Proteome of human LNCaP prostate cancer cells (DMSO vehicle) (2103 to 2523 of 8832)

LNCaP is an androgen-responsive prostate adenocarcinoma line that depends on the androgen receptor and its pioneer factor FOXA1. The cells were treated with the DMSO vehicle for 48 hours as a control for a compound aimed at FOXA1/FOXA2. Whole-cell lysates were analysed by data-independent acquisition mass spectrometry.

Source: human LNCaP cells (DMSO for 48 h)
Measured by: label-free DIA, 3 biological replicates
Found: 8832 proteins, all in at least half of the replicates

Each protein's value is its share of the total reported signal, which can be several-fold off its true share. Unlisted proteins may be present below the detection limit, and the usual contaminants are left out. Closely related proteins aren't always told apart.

RBM34, RNA-binding protein 34 [88 ppm]
VAMP8, Vesicle-associated membrane protein 8 [88 ppm]
EDC4, Enhancer of mRNA-decapping protein 4 [88 ppm]
EPHX2, Bifunctional epoxide hydrolase 2 [87 ppm]
MANEA, Glycoprotein endo-alpha-1,2-mannosidase [87 ppm]
SRC, Proto-oncogene tyrosine-protein kinase Src [87 ppm]
TIMM9, Mitochondrial import inner membrane translocase subunit Tim9 [87 ppm]
CBS, Cystathionine beta-synthase [87 ppm]
RBM47, RNA-binding protein 47 [87 ppm]
RUFY1, RUN and FYVE domain-containing protein 1 [87 ppm]
XPO7, Exportin-7 [87 ppm]
PDCD10, Programmed cell death protein 10 [87 ppm]
LLPH, Protein LLP homolog [87 ppm]
GNAI3, Guanine nucleotide-binding protein G(i) subunit alpha-3 [87 ppm]
APOBEC3B, DNA dC->dU-editing enzyme APOBEC-3B [87 ppm]
INTS3, Integrator complex subunit 3 [87 ppm]
MIA2, Melanoma inhibitory activity protein 2 [87 ppm]
MON2, Protein MON2 homolog [87 ppm]
PRORP, Mitochondrial ribonuclease P catalytic subunit [86 ppm]
SEH1L, Nucleoporin SEH1 [86 ppm]
FKBP5, Peptidyl-prolyl cis-trans isomerase FKBP5 [86 ppm]
ELOVL5, Very long chain fatty acid elongase 5 [86 ppm]
TBC1D15, TBC1 domain family member 15 [86 ppm]
EARS2, Nondiscriminating glutamyl-tRNA synthetase EARS2, mitochondrial [86 ppm]
LONP2, Lon protease homolog 2, peroxisomal [86 ppm]
FAM98C, Protein FAM98C [86 ppm]
PAAF1, Proteasomal ATPase-associated factor 1 [86 ppm]
UBTF, Nucleolar transcription factor 1 [86 ppm]
COQ6, Ubiquinone biosynthesis monooxygenase COQ6, mitochondrial [86 ppm]
CNOT1, CCR4-NOT transcription complex subunit 1 [86 ppm]
MRPL50, Large ribosomal subunit protein mL50 [86 ppm]
EPB41L1, Band 4.1-like protein 1 [86 ppm]
TC2N, Tandem C2 domains nuclear protein [86 ppm]
TCERG1, Transcription elongation regulator 1 [86 ppm]
EXOSC8, Exosome complex component RRP43 [85 ppm]
EXOC3, Exocyst complex component 3 [85 ppm]
NAA25, N-alpha-acetyltransferase 25, NatB auxiliary subunit [85 ppm]
RAB4A, Ras-related protein Rab-4A [85 ppm]
EDF1, Endothelial differentiation-related factor 1 [85 ppm]
MRPL20, Large ribosomal subunit protein bL20m [85 ppm]
DLGAP5, Disks large-associated protein 5 [85 ppm]
SF3B5, Splicing factor 3B subunit 5 [85 ppm]
MRPL34, Large ribosomal subunit protein bL34m [85 ppm]
DHX29, ATP-dependent RNA helicase DHX29 [85 ppm]
SF3B6, Splicing factor 3B subunit 6 [85 ppm]
IPO11, Importin-11 [85 ppm]
STX12, Syntaxin-12 [85 ppm]
WDHD1, WD repeat and HMG-box DNA-binding protein 1 [85 ppm]
AASDHPPT, L-aminoadipate-semialdehyde dehydrogenase-phosphopantetheinyl transferase [85 ppm]
SRSF5, Serine/arginine-rich splicing factor 5 [85 ppm]
PSMD10, 26S proteasome non-ATPase regulatory subunit 10 [84 ppm]
PSME4, Proteasome activator complex subunit 4 [84 ppm]
CBX3, Chromobox protein homolog 3 [84 ppm]
SERPINB5, Serpin B5 [84 ppm]
WDR43, WD repeat-containing protein 43 [84 ppm]
ROCK2, Rho-associated protein kinase 2 [84 ppm]
TBC1D9B, TBC1 domain family member 9B [84 ppm]
MMS19, MMS19 nucleotide excision repair protein homolog [84 ppm]
CYRIB, CYFIP-related Rac1 interactor B [84 ppm]
HMBS, Porphobilinogen deaminase [84 ppm]
HYPK, Huntingtin-interacting protein K [84 ppm]
EHD1, EH domain-containing protein 1 [84 ppm]
MTHFD1L, Monofunctional C1-tetrahydrofolate synthase, mitochondrial [84 ppm]
SNX4, Sorting nexin-4 [84 ppm]
DDX20, Probable ATP-dependent RNA helicase DDX20 [84 ppm]
ACOT2, Acyl-coenzyme A thioesterase 2, mitochondrial [84 ppm]
LSR, Lipolysis-stimulated lipoprotein receptor [84 ppm]
ERAL1, GTPase Era, mitochondrial [84 ppm]
SNAP29, Synaptosomal-associated protein 29 [84 ppm]
SRRM1, Serine/arginine repetitive matrix protein 1 [84 ppm]
IWS1, Protein IWS1 homolog [83 ppm]
BCS1L, Mitochondrial chaperone BCS1 [83 ppm]
STK24, Serine/threonine-protein kinase 24 [83 ppm]
GRB2, Growth factor receptor-bound protein 2 [83 ppm]
TMEM205, Transmembrane protein 205 [83 ppm]
ZRANB2, Zinc finger Ran-binding domain-containing protein 2 [83 ppm]
CDK9, Cyclin-dependent kinase 9 [83 ppm]
SCAMP2, Secretory carrier-associated membrane protein 2 [83 ppm]
GRK2, Beta-adrenergic receptor kinase 1 [83 ppm]
RAVER1, Ribonucleoprotein PTB-binding 1 [83 ppm]
BORCS5, BLOC-1-related complex subunit 5 [83 ppm]
RBM12, RNA-binding protein 12 [83 ppm]
RBM4, RNA-binding protein 4 [83 ppm]
ECHDC3, Enoyl-CoA hydratase domain-containing protein 3, mitochondrial [83 ppm]
ERO1A, ERO1-like protein alpha [83 ppm]
PELP1, Proline-, glutamic acid- and leucine-rich protein 1 [83 ppm]
SART1, U4/U6.U5 tri-snRNP-associated protein 1 [83 ppm]
GUK1, Guanylate kinase [83 ppm]
RAB10, Ras-related protein Rab-10 [82 ppm]
DHX37, Probable ATP-dependent RNA helicase DHX37 [82 ppm]
OXSM, 3-oxoacyl-[acyl-carrier-protein] synthase, mitochondrial [82 ppm]
PDCD2L, Programmed cell death protein 2-like [82 ppm]
NUDCD2, NudC domain-containing protein 2 [82 ppm]
EXOC2, Exocyst complex component 2 [82 ppm]
WDR5, WD repeat-containing protein 5 [82 ppm]
ANXA4, Annexin A4 [82 ppm]
PSMD5, 26S proteasome non-ATPase regulatory subunit 5 [82 ppm]
JMJD6, Bifunctional arginine demethylase and lysyl-hydroxylase JMJD6 [82 ppm]
STK26, Serine/threonine-protein kinase 26 [82 ppm]
CHLSN, Protein cholesin [82 ppm]
RTN4, Reticulon-4 [82 ppm]
MGST3, Glutathione S-transferase 3, mitochondrial [82 ppm]
TIGAR, Fructose-2,6-bisphosphatase TIGAR [82 ppm]
SUGT1, Protein SGT1 homolog [82 ppm]
RAD50, DNA repair protein RAD50 [82 ppm]
TYMS, Thymidylate synthase [82 ppm]
EXOSC10, Exosome complex component 10 [82 ppm]
UMPS, Uridine 5'-monophosphate synthase [82 ppm]
INTS11, Integrator complex subunit 11 [82 ppm]
GLRX5, Glutaredoxin-related protein 5, mitochondrial [82 ppm]
UBQLN2, Ubiquilin-2 [82 ppm]
PIN4, Peptidyl-prolyl cis-trans isomerase NIMA-interacting 4 [82 ppm]
PSMG2, Proteasome assembly chaperone 2 [82 ppm]
TBC1D5, TBC1 domain family member 5 [82 ppm]
FAM162A, Protein FAM162A [81 ppm]
HSBP1, Heat shock factor-binding protein 1 [81 ppm]
APPL1, DCC-interacting protein 13-alpha [81 ppm]
CAMK2G, Calcium/calmodulin-dependent protein kinase type II subunit gamma [81 ppm]
TRAPPC8, Trafficking protein particle complex subunit 8 [81 ppm]
SUPV3L1, ATP-dependent RNA helicase SUPV3L1, mitochondrial [81 ppm]
HEATR3, HEAT repeat-containing protein 3 [81 ppm]
CCAR1, Cell division cycle and apoptosis regulator protein 1 [81 ppm]
UBA2, SUMO-activating enzyme subunit 2 [81 ppm]
ATG7, Ubiquitin-like modifier-activating enzyme ATG7 [81 ppm]
EIF2B3, Translation initiation factor eIF2B subunit gamma [81 ppm]
PAXX, Protein PAXX [81 ppm]
PCBD1, Pterin-4-alpha-carbinolamine dehydratase [81 ppm]
METTL1, tRNA (guanine-N(7)-)-methyltransferase [81 ppm]
PRIM2, DNA primase large subunit [81 ppm]
RAB23, Ras-related protein Rab-23 [81 ppm]
PON2, Serum paraoxonase/arylesterase 2 [81 ppm]
NUP88, Nuclear pore complex protein Nup88 [81 ppm]
MB, Myoglobin [81 ppm]
TTC1, Tetratricopeptide repeat protein 1 [81 ppm]
CCDC86, Coiled-coil domain-containing protein 86 [80 ppm]
FOXK1, Forkhead box protein K1 [80 ppm]
DRAP1, Dr1-associated corepressor [80 ppm]
CMSS1, Protein CMSS1 [80 ppm]
WNK1, Serine/threonine-protein kinase WNK1 [80 ppm]
WDR74, WD repeat-containing protein 74 [80 ppm]
SMC4, Structural maintenance of chromosomes protein 4 [80 ppm]
PPP2R1B, Serine/threonine-protein phosphatase 2A 65 kDa regulatory subunit A beta isoform [80 ppm]
THUMPD1, THUMP domain-containing protein 1 [80 ppm]
MAGEC1, Melanoma-associated antigen C1 [80 ppm]
GATAD2A, Transcriptional repressor p66-alpha [80 ppm]
PRRC2C, Protein PRRC2C [80 ppm]
LRRC57, Leucine-rich repeat-containing protein 57 [80 ppm]
PRMT3, Protein arginine N-methyltransferase 3 [80 ppm]
FAR1, Fatty acyl-CoA reductase 1 [80 ppm]
MAPRE3, Microtubule-associated protein RP/EB family member 3 [80 ppm]
DDAH1, N(G),N(G)-dimethylarginine dimethylaminohydrolase 1 [80 ppm]
PIGO, GPI ethanolamine phosphate transferase 3, catalytic subunit [80 ppm]
CDK4, Cyclin-dependent kinase 4 [80 ppm]
GATAD2B, Transcriptional repressor p66-beta [80 ppm]
LARP4B, La-related protein 4B [80 ppm]
LIN7C, Protein lin-7 homolog C [79 ppm]
SPRYD7, SPRY domain-containing protein 7 [79 ppm]
TBCE, Tubulin-specific chaperone E [79 ppm]
GABARAPL2, Gamma-aminobutyric acid receptor-associated protein-like 2 [79 ppm]
PRCP, Lysosomal Pro-X carboxypeptidase [79 ppm]
PPP6R3, Serine/threonine-protein phosphatase 6 regulatory subunit 3 [79 ppm]
PTPN1, Tyrosine-protein phosphatase non-receptor type 1 [79 ppm]
MEMO1, Protein MEMO1 [79 ppm]
TSPYL1, Testis-specific Y-encoded-like protein 1 [79 ppm]
MLH1, DNA mismatch repair protein Mlh1 [79 ppm]
ENAH, Protein enabled homolog [79 ppm]
ADAM10, Disintegrin and metalloproteinase domain-containing protein 10 [79 ppm]
QTRT2, Queuine tRNA-ribosyltransferase accessory subunit 2 [79 ppm]
SLC25A19, Mitochondrial thiamine pyrophosphate carrier [79 ppm]
MRPS30, Large ribosomal subunit protein mL65 [79 ppm]
TOE1, Target of EGR1 protein 1 [79 ppm]
ZMYND8, MYND-type zinc finger-containing chromatin reader ZMYND8 [79 ppm]
HNRNPUL1, Heterogeneous nuclear ribonucleoprotein U-like protein 1 [79 ppm]
UBE2R2, Ubiquitin-conjugating enzyme E2 R2 [78 ppm]
CHMP2A, Charged multivesicular body protein 2a [78 ppm]
TMEM70, Transmembrane protein 70, mitochondrial [78 ppm]
AP3M1, AP-3 complex subunit mu-1 [78 ppm]
AAGAB, Alpha- and gamma-adaptin-binding protein p34 [78 ppm]
PKN2, Serine/threonine-protein kinase N2 [78 ppm]
CDC73, Parafibromin [78 ppm]
ACP2, Lysosomal acid phosphatase [78 ppm]
CALD1, Caldesmon [78 ppm]
PRUNE2, Protein prune homolog 2 [78 ppm]
MBLAC2, Acyl-coenzyme A thioesterase MBLAC2 [78 ppm]
WDR13, WD repeat-containing protein 13 [78 ppm]
SCFD1, Sec1 family domain-containing protein 1 [78 ppm]
YES1, Tyrosine-protein kinase Yes [78 ppm]
RNF114, E3 ubiquitin-protein ligase RNF114 [77 ppm]
ARHGEF7, Rho guanine nucleotide exchange factor 7 [77 ppm]
DNAJC10, DnaJ homolog subfamily C member 10 [77 ppm]
SURF1, Surfeit locus protein 1 [77 ppm]
AQR, RNA helicase aquarius [77 ppm]
ARL1, ADP-ribosylation factor-like protein 1 [77 ppm]
PNPO, Pyridoxine-5'-phosphate oxidase [77 ppm]
ARMC10, Armadillo repeat-containing protein 10 [77 ppm]
NUBP1, Cytosolic Fe-S cluster assembly factor NUBP1 [77 ppm]
PTCD3, Small ribosomal subunit protein mS39 [77 ppm]
PLCG1, 1-phosphatidylinositol 4,5-bisphosphate phosphodiesterase gamma-1 [77 ppm]
UPF2, Regulator of nonsense transcripts 2 [77 ppm]
ILKAP, Integrin-linked kinase-associated serine/threonine phosphatase 2C [77 ppm]
CMAS, N-acylneuraminate cytidylyltransferase [77 ppm]
EFL1, Elongation factor-like GTPase 1 [77 ppm]
PPCS, Phosphopantothenate--cysteine ligase [77 ppm]
NOA1, Nitric oxide-associated protein 1 [77 ppm]
EGFR, Epidermal growth factor receptor [76 ppm]
ELP2, Elongator complex protein 2 [76 ppm]
PRPS2, Ribose-phosphate pyrophosphokinase 2 [76 ppm]
RHPN2, Rhophilin-2 [76 ppm]
PRPF38A, Pre-mRNA-splicing factor 38A [76 ppm]
CPSF2, Cleavage and polyadenylation specificity factor subunit 2 [76 ppm]
TRPM4, Transient receptor potential cation channel subfamily M member 4 [76 ppm]
RFT1, Man(5)GlcNAc(2)-PP-dolichol translocation protein RFT1 [76 ppm]
TACO1, Translational activator of cytochrome c oxidase 1 [76 ppm]
AP3B1, AP-3 complex subunit beta-1 [76 ppm]
GLA, Alpha-galactosidase A [76 ppm]
EMC7, Endoplasmic reticulum membrane protein complex subunit 7 [76 ppm]
REXO2, Oligoribonuclease, mitochondrial [76 ppm]
RETREG3, Reticulophagy regulator 3 [76 ppm]
MPV17, Mitochondrial inner membrane protein Mpv17 [76 ppm]
POLR1A, DNA-directed RNA polymerase I subunit RPA1 [76 ppm]
GALNT7, N-acetylgalactosaminyltransferase 7 [76 ppm]
KDM3B, Lysine-specific demethylase 3B [75 ppm]
UQCRQ, Cytochrome b-c1 complex subunit 8 [75 ppm]
SBNO1, Protein strawberry notch homolog 1 [75 ppm]
DSP, Desmoplakin [75 ppm]
SBDS, Ribosome maturation protein SBDS [75 ppm]
TUBB2A, Tubulin beta-2A chain [75 ppm]
PDF, Peptide deformylase, mitochondrial [75 ppm]
PEX19, Peroxisomal biogenesis factor 19 [75 ppm]
PIP4K2C, Phosphatidylinositol 5-phosphate 4-kinase type-2 gamma [75 ppm]
PRP4K, Serine/threonine-protein kinase PRP4 homolog [75 ppm]
ATAD1, Outer mitochondrial transmembrane helix translocase [75 ppm]
PGAM5, Serine/threonine-protein phosphatase PGAM5, mitochondrial [75 ppm]
MTA1, Metastasis-associated protein MTA1 [75 ppm]
MPG, DNA-3-methyladenine glycosylase [75 ppm]
PEX14, Peroxisomal membrane protein PEX14 [75 ppm]
TOR1AIP1, Torsin-1A-interacting protein 1 [75 ppm]
MAP1S, Microtubule-associated protein 1S [74 ppm]
MRPL4, Large ribosomal subunit protein uL4m [74 ppm]
RBM28, RNA-binding protein 28 [74 ppm]
NOC3L, Nucleolar complex protein 3 homolog [74 ppm]
TRIP12, E3 ubiquitin-protein ligase TRIP12 [74 ppm]
SPINT1, Kunitz-type protease inhibitor 1 [74 ppm]
AMACR, Alpha-methylacyl-CoA racemase [74 ppm]
CIAPIN1, Anamorsin [74 ppm]
GALE, UDP-glucose 4-epimerase [74 ppm]
UTRN, Utrophin [74 ppm]
SQSTM1, Sequestosome-1 [74 ppm]
ARFIP1, Arfaptin-1 [74 ppm]
TRMT1, tRNA (guanine(26)-N(2))-dimethyltransferase [74 ppm]
FAM98B, Protein FAM98B [74 ppm]
ENDOD1, Endonuclease domain-containing 1 protein [74 ppm]
R3HDM4, R3H domain-containing protein 4 [74 ppm]
UBE2Q1, Ubiquitin-conjugating enzyme E2 Q1 [74 ppm]
HMGA1, High mobility group protein HMG-I/HMG-Y [74 ppm]
B4GALT1, Beta-1,4-galactosyltransferase 1 [74 ppm]
SCAMP4, Secretory carrier-associated membrane protein 4 [74 ppm]
CDK11B, Cyclin-dependent kinase 11B [74 ppm]
SKIC8, Superkiller complex protein 8 [74 ppm]
THYN1, Thymocyte nuclear protein 1 [73 ppm]
AAK1, AP2-associated protein kinase 1 [73 ppm]
ILK, Scaffold protein ILK [73 ppm]
STAT3, Signal transducer and activator of transcription 3 [73 ppm]
PPFIBP2, Liprin-beta-2 [73 ppm]
OSGEP, tRNA N6-adenosine threonylcarbamoyltransferase [73 ppm]
SAMHD1, Deoxynucleoside triphosphate triphosphohydrolase SAMHD1 [73 ppm]
CCDC137, Coiled-coil domain-containing protein 137 [73 ppm]
CAPN2, Calpain-2 catalytic subunit [73 ppm]
DNAAF5, Dynein axonemal assembly factor 5 [73 ppm]
TRAPPC6B, Trafficking protein particle complex subunit 6B [73 ppm]
TRMT5, tRNA (guanine(37)-N(1))-methyltransferase [73 ppm]
MRPS5, Small ribosomal subunit protein uS5m [73 ppm]
SCRN3, Secernin-3 [73 ppm]
SCFD2, Sec1 family domain-containing protein 2 [73 ppm]
ECSIT, Evolutionarily conserved signaling intermediate in Toll pathway, mitochondrial [73 ppm]
IST1, IST1 homolog [73 ppm]
MRPL28, Large ribosomal subunit protein bL28m [73 ppm]
NUDCD3, NudC domain-containing protein 3 [73 ppm]
NEDD4L, E3 ubiquitin-protein ligase NEDD4-like [73 ppm]
POGZ, Pogo transposable element with ZNF domain [73 ppm]
DDX49, Probable ATP-dependent RNA helicase DDX49 [73 ppm]
FANCD2, Fanconi anemia group D2 protein [73 ppm]
LIG1, DNA ligase 1 [73 ppm]
NT5C, 5'(3')-deoxyribonucleotidase, cytosolic type [73 ppm]
BRAT1, Integrator complex assembly factor BRAT1 [73 ppm]
CLTB, Clathrin light chain B [72 ppm]
DNMT1, DNA (cytosine-5)-methyltransferase 1 [72 ppm]
SEPTIN3, Neuronal-specific septin-3 [72 ppm]
MVK, Mevalonate kinase [72 ppm]
FPGS, Folylpolyglutamate synthase, mitochondrial [72 ppm]
PARP2, Poly [ADP-ribose] polymerase 2 [72 ppm]
CLTA, Clathrin light chain A [72 ppm]
MRPS25, Small ribosomal subunit protein mS25 [72 ppm]
SPON2, Spondin-2 [72 ppm]
HOXB13, Homeobox protein Hox-B13 [72 ppm]
RAB35, Ras-related protein Rab-35 [72 ppm]
CHCHD3, MICOS complex subunit MIC19 [72 ppm]
CERS6, Ceramide synthase 6 [72 ppm]
YIPF3, Protein YIPF3 [72 ppm]
SOD2, Superoxide dismutase [Mn], mitochondrial [72 ppm]
SARG, Specifically androgen-regulated gene protein [72 ppm]
BRD4, Bromodomain-containing protein 4 [72 ppm]
THNSL1, Threonine synthase-like 1 [72 ppm]
SCAMP1, Secretory carrier-associated membrane protein 1 [72 ppm]
APOO, MICOS complex subunit MIC26 [72 ppm]
AGL, Glycogen debranching enzyme [72 ppm]
OSBPL11, Oxysterol-binding protein-related protein 11 [72 ppm]
NKIRAS2, NF-kappa-B inhibitor-interacting Ras-like protein 2 [72 ppm]
GSTT1, Glutathione S-transferase theta-1 [72 ppm]
EEFSEC, Selenocysteine-specific elongation factor [72 ppm]
RAP1GDS1, Rap1 GTPase-GDP dissociation stimulator 1 [72 ppm]
GDAP2, Ganglioside-induced differentiation-associated protein 2 [71 ppm]
UBE2Z, Ubiquitin-conjugating enzyme E2 Z [71 ppm]
MOV10, Helicase MOV-10 [71 ppm]
SPTBN2, Spectrin beta chain, non-erythrocytic 2 [71 ppm]
NCAPH, Condensin complex subunit 2 [71 ppm]
INF2, Inverted formin-2 [71 ppm]
CAMK1, Calcium/calmodulin-dependent protein kinase type 1 [71 ppm]
COMMD3, COMM domain-containing protein 3 [71 ppm]
IMPA1, Inositol monophosphatase 1 [71 ppm]
GTF2H2, General transcription factor IIH subunit 2 [71 ppm]
EMC4, ER membrane protein complex subunit 4 [71 ppm]
METTL13, eEF1A lysine and N-terminal methyltransferase [71 ppm]
DNAJC13, DnaJ homolog subfamily C member 13 [71 ppm]
TMEM11, Transmembrane protein 11, mitochondrial [71 ppm]
MOB1B, MOB kinase activator 1B [71 ppm]
TCF25, Ribosome quality control complex subunit TCF25 [71 ppm]
TUBGCP2, Gamma-tubulin complex component 2 [71 ppm]
VARS2, Valine--tRNA ligase, mitochondrial [71 ppm]
ZW10, Centromere/kinetochore protein zw10 homolog [71 ppm]
WDR6, tRNA (34-2'-O)-methyltransferase regulator WDR6 [71 ppm]
UBXN6, UBX domain-containing protein 6 [71 ppm]
PSMB7, Proteasome subunit beta type-7 [71 ppm]
KLHDC4, Kelch domain-containing protein 4 [71 ppm]
SARS2, Serine--tRNA ligase, mitochondrial [71 ppm]
RABGGTA, Geranylgeranyl transferase type-2 subunit alpha [71 ppm]
PRKRA, Interferon-inducible double-stranded RNA-dependent protein kinase activator A [71 ppm]
PTRH2, Peptidyl-tRNA hydrolase 2, mitochondrial [70 ppm]
ARF5, ADP-ribosylation factor 5 [70 ppm]
SMARCB1, SWI/SNF-related matrix-associated actin-dependent regulator of chromatin subfamily B member 1 [70 ppm]
PTRHD1, Putative peptidyl-tRNA hydrolase PTRHD1 [70 ppm]
FAM136A, Protein FAM136A [70 ppm]
LEMD3, Inner nuclear membrane protein Man1 [70 ppm]
PALS1, Protein PALS1 [70 ppm]
PREPL, Prolyl endopeptidase-like [70 ppm]
IK, Protein Red [70 ppm]
MYDGF, Myeloid-derived growth factor [70 ppm]
HMGCL, Hydroxymethylglutaryl-CoA lyase, mitochondrial [70 ppm]
RAB29, Ras-related protein Rab-7L1 [70 ppm]
CPD, Carboxypeptidase D [70 ppm]
PTP4A1, Protein tyrosine phosphatase type IVA 1 [70 ppm]
PTK7, Inactive tyrosine-protein kinase 7 [70 ppm]
ZNF326, DBIRD complex subunit ZNF326 [70 ppm]
MAGED1, Melanoma-associated antigen D1 [70 ppm]
HMCES, Abasic site processing protein HMCES [70 ppm]
ENPP5, Ectonucleotide pyrophosphatase/phosphodiesterase family member 5 [70 ppm]
CASP7, Caspase-7 [70 ppm]
TOR1A, Torsin-1A [70 ppm]
GSTCD, Glutathione S-transferase C-terminal domain-containing protein [70 ppm]
MORC2, ATPase MORC2 [70 ppm]
EIF5A, Eukaryotic translation initiation factor 5A-1 [70 ppm]
WASH3P/WASH2P, Putative WAS protein family homolog 3 [70 ppm]
LLGL1, Lethal(2) giant larvae protein homolog 1 [70 ppm]
THUMPD3, tRNA (guanine(6)-N(2))-methyltransferase THUMP3 [70 ppm]
MTARC2, Mitochondrial amidoxime reducing component 2 [69 ppm]
NDUFAF4, NADH dehydrogenase [ubiquinone] 1 alpha subcomplex assembly factor 4 [69 ppm]
AUH, Methylglutaconyl-CoA hydratase, mitochondrial [69 ppm]
BCAS2, Pre-mRNA-splicing factor SPF27 [69 ppm]
KDM2A, Lysine-specific demethylase 2A [69 ppm]
RAB8A, Ras-related protein Rab-8A [69 ppm]
UBR5, E3 ubiquitin-protein ligase UBR5 [69 ppm]
BCHE, Cholinesterase [69 ppm]
DYNLT1, Dynein light chain Tctex-type 1 [69 ppm]
BIN1, Myc box-dependent-interacting protein 1 [69 ppm]
XAB2, Pre-mRNA-splicing factor SYF1 [69 ppm]
RABGAP1, Rab GTPase-activating protein 1 [69 ppm]
SSU72, RNA polymerase II subunit A C-terminal domain phosphatase SSU72 [69 ppm]
FAM114A1, Protein NOXP20 [69 ppm]
NDUFA12, NADH dehydrogenase [ubiquinone] 1 alpha subcomplex subunit 12 [69 ppm]
ENOSF1, Mitochondrial enolase superfamily member 1 [69 ppm]
NCAPG, Condensin complex subunit 3 [69 ppm]
COG7, Conserved oligomeric Golgi complex subunit 7 [69 ppm]
NCK1, SH2/SH3 adapter protein NCK1 [69 ppm]
RPRD1A, Regulation of nuclear pre-mRNA domain-containing protein 1A [69 ppm]
ARL2BP, ADP-ribosylation factor-like protein 2-binding protein [68 ppm]
TSNAX, Translin-associated protein X [68 ppm]
NOC4L, Nucleolar complex protein 4 homolog [68 ppm]
STX5, Syntaxin-5 [68 ppm]
SFXN3, Sideroflexin-3 [68 ppm]
HECTD3, E3 ubiquitin-protein ligase HECTD3 [68 ppm]
RNMT, mRNA cap guanine-N(7) methyltransferase [68 ppm]
NXF1, Nuclear RNA export factor 1 [68 ppm]
GOLPH3, Golgi phosphoprotein 3 [68 ppm]
SYMPK, Symplekin [68 ppm]
RAB3GAP1, Rab3 GTPase-activating protein catalytic subunit [68 ppm]
LYSMD2, LysM and putative peptidoglycan-binding domain-containing protein 2 [68 ppm]
SENP3, Sentrin-specific protease 3 [68 ppm]
ADRM1, Proteasomal ubiquitin receptor ADRM1 [68 ppm]
SUMO1, Small ubiquitin-related modifier 1 [68 ppm]
NIT1, Deaminated glutathione amidase [68 ppm]
CASP3, Caspase-3 [68 ppm]
PANK3, Pantothenate kinase 3 [68 ppm]
COX17, Cytochrome c oxidase copper chaperone [67 ppm]
PRPF3, U4/U6 small nuclear ribonucleoprotein Prp3 [67 ppm]
C11orf68, UPF0696 protein C11orf68 [67 ppm]
TBCC, Tubulin-specific chaperone C [67 ppm]
CDC23, Cell division cycle protein 23 homolog [67 ppm]
VASP, Vasodilator-stimulated phosphoprotein [67 ppm]
PSMG4, Proteasome assembly chaperone 4 [67 ppm]
COG5, Conserved oligomeric Golgi complex subunit 5 [67 ppm]
LDHD, Probable D-lactate dehydrogenase, mitochondrial [67 ppm]
DDX10, Probable ATP-dependent RNA helicase DDX10 [67 ppm]
MAK16, Protein MAK16 homolog [67 ppm]
CARHSP1, Calcium-regulated heat-stable protein 1 [67 ppm]
H6PD, GDH/6PGL endoplasmic bifunctional protein [67 ppm]
EPS15L1, Epidermal growth factor receptor substrate 15-like 1 [67 ppm]
FUNDC2, FUN14 domain-containing protein 2 [67 ppm]
FANCI, Fanconi anemia group I protein [67 ppm]
TIMM10B, Mitochondrial import inner membrane translocase subunit Tim10 B [67 ppm]
GTF2A1, Transcription initiation factor IIA subunit 1 [67 ppm]
RPRD1B, Regulation of nuclear pre-mRNA domain-containing protein 1B [67 ppm]